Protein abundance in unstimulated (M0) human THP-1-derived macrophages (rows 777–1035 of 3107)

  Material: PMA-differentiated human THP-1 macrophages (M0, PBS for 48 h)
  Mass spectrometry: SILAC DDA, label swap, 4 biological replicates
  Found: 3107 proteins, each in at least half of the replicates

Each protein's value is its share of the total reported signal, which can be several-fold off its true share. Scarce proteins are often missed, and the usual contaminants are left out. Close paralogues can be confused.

| Gene | Name | Abundance (%) |
| --- | --- | --- |
| SLC25A11 | Mitochondrial 2-oxoglutarate/malate carrier protein | 0.013 |
| FLII | Protein flightless-1 homolog | 0.013 |
| SF3A1 | Splicing factor 3A subunit 1 | 0.013 |
| LAMTOR3 | Ragulator complex protein LAMTOR3 | 0.013 |
| ARHGEF1 | Rho guanine nucleotide exchange factor 1 | 0.013 |
| EIF3L | Eukaryotic translation initiation factor 3 subunit L | 0.013 |
| EIF4E/EIF4E1B | Eukaryotic translation initiation factor 4E | 0.013 |
| HNRNPF | Heterogeneous nuclear ribonucleoprotein F | 0.013 |
| RCN1 | Reticulocalbin-1 | 0.013 |
| GNS | N-acetylglucosamine-6-sulfatase | 0.013 |
| RPL36 | Large ribosomal subunit protein eL36 | 0.013 |
| PYGB | Glycogen phosphorylase, brain form | 0.013 |
| EIF5 | Eukaryotic translation initiation factor 5 | 0.013 |
| RALY | RNA-binding protein Raly | 0.013 |
| MYO6 | Unconventional myosin-VI | 0.013 |
| GSTM1/GSTM4 | Glutathione S-transferase Mu 1 | 0.013 |
| ARHGAP45 | Rho GTPase-activating protein 45 | 0.013 |
| FARSB | Phenylalanine--tRNA ligase beta subunit | 0.013 |
| TOM1 | Target of Myb1 membrane trafficking protein | 0.013 |
| CAPRIN1 | Caprin-1 | 0.013 |
| HLA-B/HLA-E | HLA class I histocompatibility antigen, B alpha chain | 0.013 |
| PHPT1 | 14 kDa phosphohistidine phosphatase | 0.013 |
| PLEKHO2 | Pleckstrin homology domain-containing family O member 2 | 0.013 |
| FAU | Ubiquitin-like FUBI-ribosomal protein eS30 fusion protein | 0.013 |
| KTN1 | Kinectin | 0.013 |
| EIF4G2 | Eukaryotic translation initiation factor 4 gamma 2 | 0.013 |
| QKI | KH domain-containing RNA-binding protein QKI | 0.013 |
| SNX6/SNX32 | Sorting nexin-6 | 0.012 |
| MAT2A/MAT1A | S-adenosylmethionine synthase isoform type-2 | 0.012 |
| NUTF2 | Nuclear transport factor 2 | 0.012 |
| RSU1 | Ras suppressor protein 1 | 0.012 |
| NOMO2/NOMO3 | BOS complex subunit NOMO2 | 0.012 |
| CSK/MATK | Tyrosine-protein kinase CSK | 0.012 |
| NOP58 | Nucleolar protein 58 | 0.012 |
| GNB2 | Guanine nucleotide-binding protein G(I)/G(S)/G(T) subunit beta-2 | 0.012 |
| CAMK1/CAMK1D | Calcium/calmodulin-dependent protein kinase type 1 | 0.012 |
| PSMB9 | Proteasome subunit beta type-9 | 0.012 |
| CKAP4 | Cytoskeleton-associated protein 4 | 0.012 |
| H2AC21 | Histone H2A type 2-B | 0.012 |
| PRPS1/PRPS1L1 | Ribose-phosphate pyrophosphokinase 1 | 0.012 |
| ADSL | Adenylosuccinate lyase | 0.012 |
| UBA2 | SUMO-activating enzyme subunit 2 | 0.012 |
| DOCK10 | Dedicator of cytokinesis protein 10 | 0.012 |
| CHID1 | Chitinase domain-containing protein 1 | 0.012 |
| PNPO | Pyridoxine-5'-phosphate oxidase | 0.012 |
| HPRT1 | Hypoxanthine-guanine phosphoribosyltransferase | 0.012 |
| HNRNPUL2 | Heterogeneous nuclear ribonucleoprotein U-like protein 2 | 0.012 |
| SCCPDH | Saccharopine dehydrogenase-like oxidoreductase | 0.012 |
| PECAM1 | Platelet endothelial cell adhesion molecule | 0.012 |
| PSMD4/PIPSL | 26S proteasome non-ATPase regulatory subunit 4 | 0.012 |
| RO60 | RNA-binding protein RO60 | 0.012 |
| DLST | Dihydrolipoyllysine-residue succinyltransferase component of 2-oxoglutarate dehydrogenase complex, mitochondrial | 0.012 |
| TSN | Translin | 0.012 |
| KYNU | Kynureninase | 0.012 |
| GFPT1/GFPT2 | Glutamine--fructose-6-phosphate aminotransferase [isomerizing] 1 | 0.012 |
| GLIPR2 | Golgi-associated plant pathogenesis-related protein 1 | 0.012 |
| AP3D1 | AP-3 complex subunit delta-1 | 0.012 |
| CYFIP1 | Cytoplasmic FMR1-interacting protein 1 | 0.012 |
| HUWE1 | E3 ubiquitin-protein ligase HUWE1 | 0.012 |
| SPCS2 | Signal peptidase complex subunit 2 | 0.012 |
| TARDBP | TAR DNA-binding protein 43 | 0.012 |
| ALCAM | CD166 antigen | 0.012 |
| FUBP3 | Far upstream element-binding protein 3 | 0.012 |
| UFL1 | E3 UFM1-protein ligase 1 | 0.012 |
| NUCB1 | Nucleobindin-1 | 0.012 |
| NT5DC2 | 5'-nucleotidase domain-containing protein 2 | 0.012 |
| NUDC | Nuclear migration protein nudC | 0.012 |
| CAB39/CAB39L | Calcium-binding protein 39 | 0.012 |
| ALDOC | Fructose-bisphosphate aldolase C | 0.012 |
| SACM1L | Phosphatidylinositol-3-phosphatase SAC1 | 0.012 |
| CYBA | Cytochrome b-245 light chain | 0.012 |
| PRMT1 | Protein arginine N-methyltransferase 1 | 0.012 |
| NMT1/NMT2 | Glycylpeptide N-tetradecanoyltransferase 1 | 0.012 |
| PTMA | Prothymosin alpha | 0.012 |
| PLCG2 | 1-phosphatidylinositol 4,5-bisphosphate phosphodiesterase gamma-2 | 0.012 |
| VAV1 | Proto-oncogene vav | 0.012 |
| RPS28 | Small ribosomal subunit protein eS28 | 0.012 |
| ERAP1 | Endoplasmic reticulum aminopeptidase 1 | 0.012 |
| CNPY2 | Protein canopy homolog 2 | 0.012 |
| SWAP70 | Switch-associated protein 70 | 0.011 |
| CBR1 | Carbonyl reductase [NADPH] 1 | 0.011 |
| RECQL | ATP-dependent DNA helicase Q1 | 0.011 |
| PSMB10 | Proteasome subunit beta type-10 | 0.011 |
| LYN | Tyrosine-protein kinase Lyn | 0.011 |
| RPL34 | Large ribosomal subunit protein eL34 | 0.011 |
| STOML2 | Stomatin-like protein 2, mitochondrial | 0.011 |
| BTF3L4 | Transcription factor BTF3 homolog 4 | 0.011 |
| VTA1 | Vacuolar protein sorting-associated protein VTA1 homolog | 0.011 |
| PDCD6 | Programmed cell death protein 6 | 0.011 |
| PDHA1/PDHA2 | Pyruvate dehydrogenase E1 component subunit alpha, somatic form, mitochondrial | 0.011 |
| GLB1 | Beta-galactosidase | 0.011 |
| OCIAD1 | OCIA domain-containing protein 1 | 0.011 |
| COX5A | Cytochrome c oxidase subunit 5A, mitochondrial | 0.011 |
| TOMM70 | Mitochondrial import receptor subunit TOM70 | 0.011 |
| SRP14 | Signal recognition particle 14 kDa protein | 0.011 |
| RHOA | Transforming protein RhoA | 0.011 |
| PCM1 | Pericentriolar material 1 protein | 0.011 |
| HPCAL1/HPCA/NCALD | Hippocalcin-like protein 1 | 0.011 |
| TXNDC5 | Thioredoxin domain-containing protein 5 | 0.011 |
| EIF3C/EIF3CL | Eukaryotic translation initiation factor 3 subunit C | 0.011 |
| IFI30 | Gamma-interferon-inducible lysosomal thiol reductase | 0.011 |
| TMOD3/TMOD1 | Tropomodulin-3 | 0.011 |
| PRKCD/PRKCQ | Protein kinase C delta type | 0.011 |
| EIF3E | Eukaryotic translation initiation factor 3 subunit E | 0.011 |
| SLC16A3 | Monocarboxylate transporter 4 | 0.011 |
| BTF3 | Transcription factor BTF3 | 0.011 |
| U2AF1/U2AF1L4 | Splicing factor U2AF 35 kDa subunit | 0.011 |
| TRA2B | Transformer-2 protein homolog beta | 0.011 |
| AP2B1 | AP-2 complex subunit beta | 0.011 |
| ACAA2 | 3-ketoacyl-CoA thiolase, mitochondrial | 0.011 |
| HNRNPA0 | Heterogeneous nuclear ribonucleoprotein A0 | 0.011 |
| LETM1 | Mitochondrial proton/calcium exchanger protein | 0.011 |
| MCM7 | DNA replication licensing factor MCM7 | 0.011 |
| SEC13 | Protein SEC13 homolog | 0.01 |
| MAP1S | Microtubule-associated protein 1S | 0.01 |
| VPS29 | Vacuolar protein sorting-associated protein 29 | 0.01 |
| AKR7A2/AKR7L/AKR7A3 | Aflatoxin B1 aldehyde reductase member 2 | 0.01 |
| ADSS2/ADSS1 | Adenylosuccinate synthetase isozyme 2 | 0.01 |
| RTCA | RNA 3'-terminal phosphate cyclase | 0.01 |
| XRN2 | 5'-3' exoribonuclease 2 | 0.01 |
| ELOC | Elongin-C | 0.01 |
| SRPRB | Signal recognition particle receptor subunit beta | 0.01 |
| ARL6IP5 | PRA1 family protein 3 | 0.01 |
| VPS4B | Vacuolar protein sorting-associated protein 4B | 0.01 |
| TTLL12 | Tubulin--tyrosine ligase-like protein 12 | 0.01 |
| GSTM3 | Glutathione S-transferase Mu 3 | 0.01 |
| API5 | Apoptosis inhibitor 5 | 0.01 |
| CNPY3 | Protein canopy homolog 3 | 0.01 |
| TSPO | Translocator protein | 0.01 |
| STT3B | Dolichyl-diphosphooligosaccharide--protein glycosyltransferase subunit STT3B | 0.01 |
| SRSF2/SRSF8 | Serine/arginine-rich splicing factor 2 | 0.01 |
| DOCK8 | Dedicator of cytokinesis protein 8 | 0.01 |
| TUBA1C | Tubulin alpha-1C chain | 0.01 |
| UAP1L1 | UDP-N-acetylhexosamine pyrophosphorylase-like protein 1 | 0.01 |
| ACSL3 | Fatty acid CoA ligase Acsl3 | 0.01 |
| PRMT5 | Protein arginine N-methyltransferase 5 | 0.01 |
| SFXN3 | Sideroflexin-3 | 0.01 |
| MCTS1/MCTS2 | Malignant T-cell-amplified sequence 1 | 0.01 |
| AP2A1 | AP-2 complex subunit alpha-1 | 0.01 |
| RPL28 | Large ribosomal subunit protein eL28 | 0.0099 |
| STAT3 | Signal transducer and activator of transcription 3 | 0.0099 |
| RAP1GDS1 | Rap1 GTPase-GDP dissociation stimulator 1 | 0.0099 |
| TPR | Nucleoprotein TPR | 0.0099 |
| SURF4 | Surfeit locus protein 4 | 0.0099 |
| CYB5B | Cytochrome b5 type B | 0.0099 |
| SASH3 | SAM and SH3 domain-containing protein 3 | 0.0098 |
| SARNP | SAP domain-containing ribonucleoprotein | 0.0098 |
| NCEH1 | Neutral cholesterol ester hydrolase 1 | 0.0098 |
| CTSZ | Cathepsin Z | 0.0098 |
| GRPEL1 | GrpE protein homolog 1, mitochondrial | 0.0098 |
| IGF2R | Cation-independent mannose-6-phosphate receptor | 0.0098 |
| HARS1 | Histidine--tRNA ligase, cytoplasmic | 0.0097 |
| GATM | Glycine amidinotransferase, mitochondrial | 0.0097 |
| ABCD3 | ATP-binding cassette sub-family D member 3 | 0.0097 |
| SEC63 | Translocation protein SEC63 homolog | 0.0097 |
| SSRP1 | FACT complex subunit SSRP1 | 0.0097 |
| CRKL | Crk-like protein | 0.0096 |
| RPE/RPEL1 | Ribulose-phosphate 3-epimerase | 0.0096 |
| ERO1A | ERO1-like protein alpha | 0.0096 |
| SNRNP70 | U1 small nuclear ribonucleoprotein 70 kDa | 0.0096 |
| ATP5MF | ATP synthase F(0) complex subunit f, mitochondrial | 0.0095 |
| SF3A3 | Splicing factor 3A subunit 3 | 0.0095 |
| ACOX1 | Peroxisomal acyl-coenzyme A oxidase 1 | 0.0095 |
| ETF1 | Eukaryotic peptide chain release factor subunit 1 | 0.0095 |
| NAXE | NAD(P)H-hydrate epimerase | 0.0095 |
| LYPLA2 | Acyl-protein thioesterase 2 | 0.0095 |
| FMNL1 | Formin-like protein 1 | 0.0094 |
| ATAD3A | ATPase family AAA domain-containing protein 3A | 0.0094 |
| RNF213 | E3 ubiquitin-protein ligase RNF213 | 0.0094 |
| MNDA | Myeloid cell nuclear differentiation antigen | 0.0094 |
| CPNE3 | Copine-3 | 0.0094 |
| EMC1 | ER membrane protein complex subunit 1 | 0.0093 |
| EIF3I | Eukaryotic translation initiation factor 3 subunit I | 0.0093 |
| IPO5 | Importin-5 | 0.0093 |
| PSPC1 | Paraspeckle component 1 | 0.0093 |
| DNPH1 | 5-hydroxymethyl-dUMP N-hydrolase | 0.0093 |
| PSMD8 | 26S proteasome non-ATPase regulatory subunit 8 | 0.0092 |
| ATG7 | Ubiquitin-like modifier-activating enzyme ATG7 | 0.0092 |
| TRIM25 | E3 ubiquitin/ISG15 ligase TRIM25 | 0.0091 |
| NCF4 | Neutrophil cytosol factor 4 | 0.0091 |
| SNRPN/SNRPB | Small nuclear ribonucleoprotein-associated protein N | 0.0091 |
| PAFAH1B2 | Platelet-activating factor acetylhydrolase IB subunit alpha2 | 0.0091 |
| GPX4 | Phospholipid hydroperoxide glutathione peroxidase GPX4 | 0.0091 |
| FKBP3 | Peptidyl-prolyl cis-trans isomerase FKBP3 | 0.009 |
| UBAP2L | Ubiquitin-associated protein 2-like | 0.009 |
| TBXAS1 | Thromboxane-A synthase | 0.0089 |
| TFRC | Transferrin receptor protein 1 | 0.0089 |
| RAD23B | UV excision repair protein RAD23 homolog B | 0.0089 |
| BLVRA | Biliverdin reductase A | 0.0089 |
| ARF4 | ADP-ribosylation factor 4 | 0.0088 |
| TAF15 | TATA-binding protein-associated factor 2N | 0.0088 |
| GGT1/GGT3P/GGT2P/… | Glutathione hydrolase 1 proenzyme | 0.0088 |
| SEPTIN9 | Septin-9 | 0.0088 |
| USP7 | Ubiquitin carboxyl-terminal hydrolase 7 | 0.0088 |
| EIF5B | Eukaryotic translation initiation factor 5B | 0.0088 |
| EIF3F | Eukaryotic translation initiation factor 3 subunit F | 0.0088 |
| RBM14 | RNA-binding protein 14 | 0.0088 |
| DNAJA2 | DnaJ homolog subfamily A member 2 | 0.0088 |
| DCPS | m7GpppX diphosphatase | 0.0087 |
| FAF2 | FAS-associated factor 2 | 0.0087 |
| ATP1B3 | Sodium/potassium-transporting ATPase subunit beta-3 | 0.0087 |
| PPP1R7 | Protein phosphatase 1 regulatory subunit 7 | 0.0087 |
| NCLN | BOS complex subunit NCLN | 0.0087 |
| ARL8A | ADP-ribosylation factor-like protein 8A | 0.0087 |
| COPZ1 | Coatomer subunit zeta-1 | 0.0087 |
| LRRC47 | Leucine-rich repeat-containing protein 47 | 0.0087 |
| ITGB5 | Integrin beta-5 | 0.0086 |
| SLC25A20 | Mitochondrial carnitine/acylcarnitine carrier protein | 0.0086 |
| SH3GLB1 | Endophilin-B1 | 0.0086 |
| VAMP8 | Vesicle-associated membrane protein 8 | 0.0086 |
| DNAJC3 | DnaJ homolog subfamily C member 3 | 0.0085 |
| EIF3D | Eukaryotic translation initiation factor 3 subunit D | 0.0085 |
| HMGB3 | High mobility group protein B3 | 0.0085 |
| PCYOX1 | Prenylcysteine oxidase 1 | 0.0085 |
| S100A10 | Protein S100-A10 | 0.0085 |
| ATP6V1D | V-type proton ATPase subunit D | 0.0085 |
| GSPT1/GSPT2 | Eukaryotic peptide chain release factor GTP-binding subunit ERF3A | 0.0085 |
| MLEC | Malectin | 0.0085 |
| RPS29 | Small ribosomal subunit protein uS14 | 0.0084 |
| ATP6V0D1 | V-type proton ATPase subunit d 1 | 0.0084 |
| AP3B1/AP3B2 | AP-3 complex subunit beta-1 | 0.0084 |
| SFXN1 | Sideroflexin-1 | 0.0084 |
| GET3 | ATPase GET3 | 0.0084 |
| CPVL | Probable serine carboxypeptidase CPVL | 0.0083 |
| MCM2 | DNA replication licensing factor MCM2 | 0.0083 |
| ECPAS | Proteasome adapter and scaffold protein ECM29 | 0.0083 |
| H6PD | GDH/6PGL endoplasmic bifunctional protein | 0.0083 |
| STX4 | Syntaxin-4 | 0.0082 |
| ATL3 | Atlastin-3 | 0.0082 |
| NUCKS1 | Nuclear ubiquitous casein and cyclin-dependent kinase substrate 1 | 0.0082 |
| RTN3 | Reticulon-3 | 0.0081 |
| LSM4 | U6 snRNA-associated Sm-like protein LSm4 | 0.0081 |
| UBQLN1 | Ubiquilin-1 | 0.0081 |
| HSD17B11 | Estradiol 17-beta-dehydrogenase 11 | 0.0081 |
| KIF5B/KIF5C/KIF5A | Kinesin-1 heavy chain | 0.008 |
| PYCR2 | Pyrroline-5-carboxylate reductase 2 | 0.008 |
| TAP2/ABCB8 | Antigen peptide transporter 2 | 0.008 |
| NAA15 | N-alpha-acetyltransferase 15, NatA auxiliary subunit | 0.008 |
| AFG3L2 | Mitochondrial inner membrane m-AAA protease component AFG3L2 | 0.008 |
| CTSL/CTSL3P/CTSK/… | Procathepsin L | 0.008 |
| PICALM | Phosphatidylinositol-binding clathrin assembly protein | 0.008 |
| MAP4 | Microtubule-associated protein 4 | 0.0079 |
| XPO7 | Exportin-7 | 0.0079 |
| GFM1 | Elongation factor G, mitochondrial | 0.0078 |
| ARMT1 | Damage-control phosphatase ARMT1 | 0.0078 |
| STRAP | Serine-threonine kinase receptor-associated protein | 0.0078 |
| BPNT1 | 3'(2'),5'-bisphosphate nucleotidase 1 | 0.0078 |
| RAB31 | Ras-related protein Rab-31 | 0.0077 |
| MX1 | Interferon-induced GTP-binding protein Mx1 | 0.0077 |
| TNFAIP8L2 | Tumor necrosis factor alpha-induced protein 8-like protein 2 | 0.0077 |
| RAB32/RAB38 | Ras-related protein Rab-32 | 0.0076 |
| RBM3 | RNA-binding protein 3 | 0.0076 |
| TMED7 | Transmembrane emp24 domain-containing protein 7 | 0.0076 |
| THRAP3 | Thyroid hormone receptor-associated protein 3 | 0.0076 |
| BCLAF1 | Bcl-2-associated transcription factor 1 | 0.0076 |
| NIBAN1 | Protein Niban 1 | 0.0076 |
| HDAC1 | Histone deacetylase 1 | 0.0076 |
| SULT1A1/SULT1A2/SULT1A4/… | Sulfotransferase 1A1 | 0.0076 |
| SQSTM1 | Sequestosome-1 | 0.0075 |